**Liver microsomal proteins in adult female versus male Göttingen Minipigs**

Liver microsomes, the membrane fraction rich in endoplasmic reticulum and its drug-metabolising cytochrome P450 (CYP) enzymes, were prepared from adult Göttingen Minipigs of both sexes. Proteins were quantified by label-free mass spectrometry against spiked E. coli standard peptides. The minipig is increasingly used as a non-rodent species in drug safety testing, so sex differences in hepatic drug-metabolising enzymes matter when translating its pharmacokinetics to humans.

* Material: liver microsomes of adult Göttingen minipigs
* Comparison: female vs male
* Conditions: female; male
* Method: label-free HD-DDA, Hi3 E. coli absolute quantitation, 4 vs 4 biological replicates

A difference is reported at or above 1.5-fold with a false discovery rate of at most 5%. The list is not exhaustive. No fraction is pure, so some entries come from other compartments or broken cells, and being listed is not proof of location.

Of 237 proteins tested, 2 were higher and 3 lower in “female” than in “male”.

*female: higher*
Cytochorme P450 2A19 (CYP2A19) [Q8SQ68]: 13-fold, 4/4 agree, q=2e-06; 3 beta-hydroxysteroid dehydrogenase/Delta 5-->4-isomerase (HSD3B) [Q9N119]: 4.4-fold, 4/4 agree, q=0.0002.

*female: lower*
Cathepsin D (CTSD) [P00795]: 2.6-fold, 4/4 agree, q=0.04; Carbonyl reductase [NADPH] 1 (CBR1) [Q28960]: 2.3-fold, 4/4 agree, q=0.0003; Iodotyrosine deiodinase 1 (IYD) [Q6TA49]: 2.2-fold, 4/4 agree, q=0.004.

CYP2A19, the pig counterpart of human CYP2A6, is the largest difference and is higher in females, in line with the known suppression of this enzyme by testicular steroids in intact male pigs. The male livers came from a different source, and the female samples were obtained later. Ages also spanned roughly 14 to 33 months, so differences in background or housing may add to those due to sex.